**RPS24 – 40S ribosomal protein S24 in Felis catus**

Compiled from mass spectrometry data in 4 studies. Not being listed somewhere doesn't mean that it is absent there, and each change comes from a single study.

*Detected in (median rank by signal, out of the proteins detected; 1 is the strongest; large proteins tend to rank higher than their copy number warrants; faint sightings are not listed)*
- blood serum — no. 450 of 1600 (1 study)
- oocytes — no. 840 of 3200 (1 study)
- brain — no. 870 of 1300 (1 study)
- renal medulla — no. 1500 of 2400 (1 study)